Central carbon and energy metabolites in mouse fibroblasts

Cultured fibroblasts from control mice were extracted and a targeted panel of central metabolites was quantified. The panel covers glycolytic and pentose phosphate intermediates, citric acid cycle acids, adenine nucleotides, redox cofactors and acetyl-CoA.

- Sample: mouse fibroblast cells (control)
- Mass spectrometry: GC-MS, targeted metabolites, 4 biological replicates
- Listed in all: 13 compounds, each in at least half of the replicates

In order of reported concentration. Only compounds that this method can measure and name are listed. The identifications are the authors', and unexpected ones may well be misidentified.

- ATP
- Malic acid
- Fructose 1,6-bisphosphate
- Citric acid or Isocitric acid
- NAD+
- ADP
- NADPH
- Acetyl-CoA
- AMP
- NADP+
- Glucose 6-phosphate or Fructose 6-phosphate
- 6-Phosphogluconic acid
- FAD

ATP makes up the largest share of the panel, well ahead of ADP and AMP, as expected for cells with a healthy energy charge. NAD+ exceeds NADP+ here, while NADPH exceeds NADP+.